**apoeb – Apolipoprotein Eb, Danio rerio**

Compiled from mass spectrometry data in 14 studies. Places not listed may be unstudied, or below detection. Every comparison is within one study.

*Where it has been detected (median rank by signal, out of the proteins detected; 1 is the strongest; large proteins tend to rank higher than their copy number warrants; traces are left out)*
  brain | rank 61 of 800 (1 study)
  larval trunk | rank 400 of 5700 (1 study)
  atrium | rank 410 of 5300 (1 study)
  sperm | rank 540 of 4700 (1 study)
  embryo | rank 550 of 4100 (2 studies, 47 to 1000)
  ventricle | rank 720 of 5000 (1 study)
  heart atrium | rank 320 of 830 (1 study)
  heart | rank 440 of 1200 (1 study)
  eye | rank 860 of 2700 (1 study)
  liver | rank 1300 of 5200 (1 study)
  larva | rank 1100 of 3700 (2 studies, 210 to 2100)
  retina | rank 810 of 1300 (1 study)
  gastrointestinal tract | rank 1200 of 1700 (1 study)

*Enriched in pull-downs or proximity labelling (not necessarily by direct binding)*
  AHA-labeled (4 mM, 48 h) vs unlabeled control [BONCAT (DBCO-agarose click) pull-downs from whole zebrafish larvae]: 15-fold (n=3)